# Tryptophan metabolites and related uremic solutes in serum of casein-fed C57BL/6J mice

Serum was taken from adult male and female C57BL/6J mice kept on a casein-based control diet and analysed with a targeted LC-MS panel. The panel covers tryptophan, its kynurenine-pathway and serotonin products, and the gut microbe-derived solutes indoxyl sulfate, indole-3-acetate and p-cresol sulfate. These mice are the healthy-kidney controls for a dietary adenine model of chronic kidney disease.

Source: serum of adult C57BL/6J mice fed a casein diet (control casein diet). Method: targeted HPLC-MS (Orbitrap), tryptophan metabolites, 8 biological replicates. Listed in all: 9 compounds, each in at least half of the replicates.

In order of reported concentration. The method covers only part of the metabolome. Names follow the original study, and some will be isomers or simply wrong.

• Tryptophan
• Serotonin
• Indoxyl sulfate
• p-Cresol sulfate
• Kynurenine
• Indole-3-acetic acid
• Kynurenic acid
• Xanthurenic acid
• Anthranilic acid

Tryptophan makes up the largest share of the panel, and kynurenine-pathway products are far lower. Serotonin ranks high because most circulating serotonin is stored in platelets and is released when blood clots to make serum. Indoxyl sulfate, which comes from bacterial indole made from tryptophan, has a share well above kynurenine.